At2g39630 (Nucleotide-diphospho-sugar transferases superfamily protein), Arabidopsis thaliana

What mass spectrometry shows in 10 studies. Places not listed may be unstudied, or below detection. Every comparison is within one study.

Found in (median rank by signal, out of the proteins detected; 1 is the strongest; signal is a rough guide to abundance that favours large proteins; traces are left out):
- root  #1600 of 6600 (3 studies, 1600 to 2100)
- seed  #2900 of 7800 (1 study)
- seedling  #2800 of 5300 (2 studies, 2400 to 3100)
- whole plant  #4900 of 8400 (2 studies, 3700 to 6000)

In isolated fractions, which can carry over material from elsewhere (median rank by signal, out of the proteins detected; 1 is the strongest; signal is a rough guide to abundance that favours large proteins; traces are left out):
- seed, polysomes  #1500 of 5300 (1 study)

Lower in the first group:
- nitrogen starvation vs control with nitrogen, in atg5 knockout — Arabidopsis thaliana plants — 2.6x (n=4)
- nitrogen starvation vs control with nitrogen, in atg7 knockout — Arabidopsis thaliana plants — 2x (n=4)
- nitrogen starvation vs control with nitrogen, in atg8 nine-gene mutant — Arabidopsis thaliana plants — 8.5x (n=4)

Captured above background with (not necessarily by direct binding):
- CASP1-TurboID vs cytosolic TurboID — streptavidin pull-downs from roots of Arabidopsis thaliana seedlings fed biotin — quantified only in CASP1-TurboID (n=3)
- CASP1-TurboID vs plasma membrane TurboID (SYP122) — streptavidin pull-downs from roots of Arabidopsis thaliana seedlings fed biotin — quantified only in CASP1-TurboID (n=3)